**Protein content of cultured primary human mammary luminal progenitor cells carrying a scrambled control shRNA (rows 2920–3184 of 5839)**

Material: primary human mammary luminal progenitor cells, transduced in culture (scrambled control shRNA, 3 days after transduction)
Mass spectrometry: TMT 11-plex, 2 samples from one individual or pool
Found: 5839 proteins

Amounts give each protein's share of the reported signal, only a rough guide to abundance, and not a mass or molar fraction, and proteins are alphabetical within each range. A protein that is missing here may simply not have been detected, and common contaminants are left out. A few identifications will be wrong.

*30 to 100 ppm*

| gene | protein name |
| --- | --- |
| ABHD14B | Putative protein-lysine deacylase ABHD14B |
| ACOT13 | Acyl-coenzyme A thioesterase 13 |
| ACOT8 | Acyl-coenzyme A thioesterase 8 |
| ADGRF5 | Adhesion G protein-coupled receptor F5 |
| AFTPH | Aftiphilin |
| AGFG2 | Arf-GAP domain and FG repeat-containing protein 2 |
| AGL | Glycogen debranching enzyme |
| AKR1C2 | Aldo-keto reductase family 1 member C2 |
| ALDH5A1 | Succinate-semialdehyde dehydrogenase, mitochondrial |
| ANKRD13A | Ankyrin repeat domain-containing protein 13A |
| ANXA13 | Annexin A13 |
| AP1S1 | AP-1 complex subunit sigma-1A |
| APAF1 | Apoptotic protease-activating factor 1 |
| APBB1IP | Amyloid beta A4 precursor protein-binding family B member 1-interacting protein |
| APIP | Methylthioribulose-1-phosphate dehydratase |
| APPL2 | DCC-interacting protein 13-beta |
| ARF4 | ADP-ribosylation factor 4 |
| ARHGEF5 | Rho guanine nucleotide exchange factor 5 |
| ARIH1 | E3 ubiquitin-protein ligase ARIH1 |
| ARIH2 | E3 ubiquitin-protein ligase ARIH2 |
| ATG16L1 | Autophagy-related protein 16-1 |
| ATG4B | Cysteine protease ATG4B |
| ATM | Serine-protein kinase ATM |
| ATP5MG | ATP synthase F(0) complex subunit g, mitochondrial |
| ATRX | Transcriptional regulator ATRX |
| BAD | Bcl2-associated agonist of cell death |
| BCR | Breakpoint cluster region protein |
| BDH2 | Dehydrogenase/reductase SDR family member 6 |
| C1orf198 | Uncharacterized protein C1orf198 |
| CAMSAP1 | Calmodulin-regulated spectrin-associated protein 1 |
| CAMSAP2 | Calmodulin-regulated spectrin-associated protein 2 |
| CCDC43 | Coiled-coil domain-containing protein 43 |
| CCDC85C | Coiled-coil domain-containing protein 85C |
| CCN2 | CCN family member 2 |
| CCND2 | G1/S-specific cyclin-D2 |
| CD55 | Complement decay-accelerating factor |
| CD63 | CD63 antigen |
| CDK11B | Cyclin-dependent kinase 11B |
| CDKAL1 | Threonylcarbamoyladenosine tRNA methylthiotransferase |
| CEBPB | CCAAT/enhancer-binding protein beta |
| CEP170B | Centrosomal protein of 170 kDa protein B |
| CGGBP1 | CGG triplet repeat-binding protein 1 |
| CHD1 | Chromodomain-helicase-DNA-binding protein 1 |
| CHERP | Calcium homeostasis endoplasmic reticulum protein |
| CHMP7 | Charged multivesicular body protein 7 |
| CIAO2B | Cytosolic iron-sulfur assembly component 2B |
| CLIP4 | CAP-Gly domain-containing linker protein 4 |
| CNOT10 | CCR4-NOT transcription complex subunit 10 |
| COA3 | Cytochrome c oxidase assembly factor 3 homolog, mitochondrial |
| COA6 | Cytochrome c oxidase assembly factor 6 homolog |
| COASY | Bifunctional coenzyme A synthase |
| COMMD4 | COMM domain-containing protein 4 |
| COPS7A | COP9 signalosome complex subunit 7a |
| COPS8 | COP9 signalosome complex subunit 8 |
| COX7C | Cytochrome c oxidase subunit 7C, mitochondrial |
| CPD | Carboxypeptidase D |
| CPPED1 | Serine/threonine-protein phosphatase CPPED1 |
| CRIP1 | Cysteine-rich protein 1 |
| CRIPT | Cysteine-rich PDZ-binding protein |
| CST3 | Cystatin-C |
| CWF19L1 | CWF19-like protein 1 |
| DAP | Death-associated protein 1 |
| DDX56 | Probable ATP-dependent RNA helicase DDX56 |
| DHCR24 | Delta(24)-sterol reductase |
| DNAJC1 | DnaJ homolog subfamily C member 1 |
| DNAJC19 | Mitochondrial import inner membrane translocase subunit TIM14 |
| DNAJC21 | DnaJ homolog subfamily C member 21 |
| DPF2 | Zinc finger protein ubi-d4 |
| DPM1 | Dolichol-phosphate mannosyltransferase subunit 1 |
| DR1 | Protein Dr1 |
| EDIL3 | EGF-like repeat and discoidin I-like domain-containing protein 3 |
| EIF2D | Eukaryotic translation initiation factor 2D |
| EXOC4 | Exocyst complex component 4 |
| EXOC5 | Exocyst complex component 5 |
| FAH | Fumarylacetoacetase |
| FAM91A1 | Protein FAM91A1 |
| FARP1 | FERM, ARHGEF and pleckstrin domain-containing protein 1 |
| FECH | Ferrochelatase, mitochondrial |
| FGD4 | FYVE, RhoGEF and PH domain-containing protein 4 |
| FN3K | Fructosamine-3-kinase |
| FOXK2 | Forkhead box protein K2 |
| GINS3 | DNA replication complex GINS protein PSF3 |
| GNG5 | Guanine nucleotide-binding protein G(I)/G(S)/G(O) subunit gamma-5 |
| GOLGA5 | Golgin subfamily A member 5 |
| GOLIM4 | Golgi integral membrane protein 4 |
| GOLPH3L | Golgi phosphoprotein 3-like |
| GPAT3 | Glycerol-3-phosphate acyltransferase 3 |
| GRWD1 | Glutamate-rich WD repeat-containing protein 1 |
| GUSB | Beta-glucuronidase |
| H2BC3 | Histone H2B type 1-B |
| HACD3 | Very-long-chain (3R)-3-hydroxyacyl-CoA dehydratase 3 |
| HAUS6 | HAUS augmin-like complex subunit 6 |
| HDAC7 | Histone deacetylase 7 |
| HDGFL2 | Hepatoma-derived growth factor-related protein 2 |
| HMG20A | High mobility group protein 20A |
| HMGN5 | High mobility group nucleosome-binding domain-containing protein 5 |
| HNF1A | Hepatocyte nuclear factor 1-alpha |
| HOOK1 | Protein Hook homolog 1 |
| HSD17B11 | Estradiol 17-beta-dehydrogenase 11 |
| HSPA2 | Heat shock-related 70 kDa protein 2 |
| HSPB8 | Heat shock protein beta-8 |
| HYI | Putative hydroxypyruvate isomerase |
| IPO4 | Importin-4 |
| ISG15 | Ubiquitin-like protein ISG15 |
| IWS1 | Protein IWS1 homolog |
| KANK2 | KN motif and ankyrin repeat domain-containing protein 2 |
| KIF20A | Kinesin-like protein KIF20A |
| KPNA1 | Importin subunit alpha-5 |
| KRI1 | Protein KRI1 homolog |
| KYAT3 | Kynurenine--oxoglutarate transaminase 3 |
| LACTB | Serine beta-lactamase-like protein LACTB, mitochondrial |
| LAMP2 | Lysosome-associated membrane glycoprotein 2 |
| LANCL1 | Glutathione S-transferase LANCL1 |
| LAS1L | Ribosomal biogenesis protein LAS1L |
| LGMN | Legumain |
| LLGL1 | Lethal(2) giant larvae protein homolog 1 |
| LNPK | Endoplasmic reticulum junction formation protein lunapark |
| LRATD2 | Protein LRATD2 |
| LRCH3 | DISP complex protein LRCH3 |
| LRWD1 | Leucine-rich repeat and WD repeat-containing protein 1 |
| LSM6 | U6 snRNA-associated Sm-like protein LSm6 |
| LTV1 | Protein LTV1 homolog |
| MAK16 | Protein MAK16 homolog |
| MAP3K7 | Mitogen-activated protein kinase kinase kinase 7 |
| MCRIP1 | Mapk-regulated corepressor-interacting protein 1 |
| MDC1 | Mediator of DNA damage checkpoint protein 1 |
| MECR | Enoyl-[acyl-carrier-protein] reductase, mitochondrial |
| MED1 | Mediator of RNA polymerase II transcription subunit 1 |
| MED17 | Mediator of RNA polymerase II transcription subunit 17 |
| MGST1 | Microsomal glutathione S-transferase 1 |
| MID1 | E3 ubiquitin-protein ligase Midline-1 |
| MIDEAS | Mitotic deacetylase-associated SANT domain protein |
| MINK1 | Misshapen-like kinase 1 |
| MNAT1 | CDK-activating kinase assembly factor MAT1 |
| MOB1B | MOB kinase activator 1B |
| MOB4 | MOB-like protein phocein |
| MRPL23 | Large ribosomal subunit protein uL23m |
| MRPL43 | Large ribosomal subunit protein mL43 |
| MRPL53 | Large ribosomal subunit protein mL53 |
| MRPS2 | Small ribosomal subunit protein uS2m |
| MT-ATP8 | ATP synthase F(0) complex subunit 8 |
| MT1F | Metallothionein-1F |
| MTPAP | Poly(A) RNA polymerase, mitochondrial |
| MYL9 | Myosin regulatory light polypeptide 9 |
| MZT2B | Mitotic-spindle organizing protein 2B |
| NBN | Nibrin |
| NCAPD2 | Condensin complex subunit 1 |
| NDRG3 | Protein NDRG3 |
| NDUFB4 | NADH dehydrogenase [ubiquinone] 1 beta subcomplex subunit 4 |
| NDUFC2 | NADH dehydrogenase [ubiquinone] 1 subunit C2 |
| NDUFS6 | NADH dehydrogenase [ubiquinone] iron-sulfur protein 6, mitochondrial |
| NDUFV3 | NADH dehydrogenase [ubiquinone] flavoprotein 3, mitochondrial |
| NEBL | Nebulette |
| NELFB | Negative elongation factor B |
| NEU1 | Sialidase-1 |
| NFS1 | Cysteine desulfurase |
| NIF3L1 | NIF3-like protein 1 |
| NIPSNAP1 | Protein NipSnap homolog 1 |
| NIT1 | Deaminated glutathione amidase |
| NKIRAS2 | NF-kappa-B inhibitor-interacting Ras-like protein 2 |
| NME2P1 | Putative nucleoside diphosphate kinase |
| NMNAT1 | Nicotinamide/nicotinic acid mononucleotide adenylyltransferase 1 |
| NMRAL1 | NmrA-like family domain-containing protein 1 |
| NOP10 | H/ACA ribonucleoprotein complex subunit 3 |
| NTPCR | Cancer-related nucleoside-triphosphatase |
| NXN | Nucleoredoxin |
| OGFOD1 | Prolyl 3-hydroxylase OGFOD1 |
| OSBPL8 | Oxysterol-binding protein-related protein 8 |
| PALS2 | Protein PALS2 |
| PARN | Poly(A)-specific ribonuclease PARN |
| PAX7 | Paired box protein Pax-7 |
| PCTP | Phosphatidylcholine transfer protein |
| PDCL | Phosducin-like protein |
| PDCL3 | Phosducin-like protein 3 |
| PDGFRA | Platelet-derived growth factor receptor alpha |
| PDP1 | [Pyruvate dehydrogenase [acetyl-transferring]]-phosphatase 1, mitochondrial |
| PDPK1 | 3-phosphoinositide-dependent protein kinase 1 |
| PDPR | Pyruvate dehydrogenase phosphatase regulatory subunit, mitochondrial |
| PEF1 | Peflin |
| PELO | Protein pelota homolog |
| PLAU | Urokinase-type plasminogen activator |
| PLEKHA6 | Pleckstrin homology domain-containing family A member 6 |
| POLD3 | DNA polymerase delta subunit 3 |
| PPP1R15A | Protein phosphatase 1 regulatory subunit 15A |
| PQBP1 | Polyglutamine-binding protein 1 |
| PTEN | Phosphatidylinositol 3,4,5-trisphosphate 3-phosphatase and dual-specificity protein phosphatase PTEN |
| PTGFRN | Prostaglandin F2 receptor negative regulator |
| PTMS | Parathymosin |
| PTPA | Serine/threonine-protein phosphatase 2A activator |
| PTPN2 | Tyrosine-protein phosphatase non-receptor type 2 |
| PTRHD1 | Putative peptidyl-tRNA hydrolase PTRHD1 |
| PUS7 | Pseudouridylate synthase 7 homolog |
| PWP2 | Periodic tryptophan protein 2 homolog |
| RAB12 | Ras-related protein Rab-12 |
| RAB23 | Ras-related protein Rab-23 |
| RAI1 | Retinoic acid-induced protein 1 |
| RASAL1 | RasGAP-activating-like protein 1 |
| RAVER1 | Ribonucleoprotein PTB-binding 1 |
| RBBP5 | Retinoblastoma-binding protein 5 |
| RBL1 | Retinoblastoma-like protein 1 |
| RBM42 | RNA-binding protein 42 |
| RGS3 | Regulator of G-protein signaling 3 |
| RMDN3 | Regulator of microtubule dynamics protein 3 |
| RNPS1 | RNA-binding protein with serine-rich domain 1 |
| ROMO1 | Reactive oxygen species modulator 1 |
| RPS19BP1 | Active regulator of SIRT1 |
| RSL24D1 | Probable ribosome biogenesis protein RLP24 |
| S100A9 | Protein S100-A9 |
| SAFB2 | Scaffold attachment factor B2 |
| SCAF4 | SR-related and CTD-associated factor 4 |
| SKIC2 | Superkiller complex protein 2 |
| SLC1A5 | Neutral amino acid transporter B(0) |
| SNX7 | Sorting nexin-7 |
| SORBS3 | Vinexin |
| SPCS3 | Signal peptidase complex subunit 3 |
| SPINT2 | Kunitz-type protease inhibitor 2 |
| SRSF5 | Serine/arginine-rich splicing factor 5 |
| SSH3 | Protein phosphatase Slingshot homolog 3 |
| STEEP1 | STING ER exit protein |
| STK4 | Serine/threonine-protein kinase 4 |
| STT3A | Dolichyl-diphosphooligosaccharide--protein glycosyltransferase subunit STT3A |
| SYNJ2 | Synaptojanin-2 |
| TANC2 | Protein TANC2 |
| TARS2 | Threonine--tRNA ligase, mitochondrial |
| TBC1D5 | TBC1 domain family member 5 |
| TFIP11 | Tuftelin-interacting protein 11 |
| THOC2 | THO complex subunit 2 |
| THUMPD3 | tRNA (guanine(6)-N(2))-methyltransferase THUMP3 |
| TIMP2 | Metalloproteinase inhibitor 2 |
| TMEM87A | Transmembrane protein 87A |
| TOR1AIP2 | Torsin-1A-interacting protein 2 |
| TRAPPC5 | Trafficking protein particle complex subunit 5 |
| TSC1 | Hamartin |
| TUFT1 | Tuftelin |
| TWSG1 | Twisted gastrulation protein homolog 1 |
| TXN2 | Thioredoxin, mitochondrial |
| U2SURP | U2 snRNP-associated SURP motif-containing protein |
| UBE2D3 | Ubiquitin-conjugating enzyme E2 D3 |
| UBE2V1 | Ubiquitin-conjugating enzyme E2 variant 1 |
| UBXN6 | UBX domain-containing protein 6 |
| UBXN7 | UBX domain-containing protein 7 |
| UCK2 | Uridine-cytidine kinase 2 |
| UFM1 | Ubiquitin-fold modifier 1 |
| UNC13D | Protein unc-13 homolog D |
| UROD | Uroporphyrinogen decarboxylase |
| USP19 | Ubiquitin carboxyl-terminal hydrolase 19 |
| UTP11 | Probable U3 small nucleolar RNA-associated protein 11 |
| UTP18 | U3 small nucleolar RNA-associated protein 18 homolog |
| UTP3 | Something about silencing protein 10 |
| VAC14 | Protein VAC14 homolog |
| VIPAS39 | Spermatogenesis-defective protein 39 homolog |
| VPS18 | Vacuolar protein sorting-associated protein 18 homolog |
| VPS33A | Vacuolar protein sorting-associated protein 33A |
| VPS33B | Vacuolar protein sorting-associated protein 33B |
| VPS37A | Vacuolar protein sorting-associated protein 37A |
| VWA5A | von Willebrand factor A domain-containing protein 5A |
| WDR18 | WD repeat-containing protein 18 |
| WNT7B | Protein Wnt-7b |
| WRNIP1 | ATPase WRNIP1 |
| XPO7 | Exportin-7 |
| YRDC | Threonylcarbamoyl-AMP synthase |
| YTHDF1 | YTH domain-containing family protein 1 |
| ZFP91 | E3 ubiquitin-protein ligase ZFP91 |
| ZFYVE21 | Zinc finger FYVE domain-containing protein 21 |
| ZNF598 | E3 ubiquitin-protein ligase ZNF598 |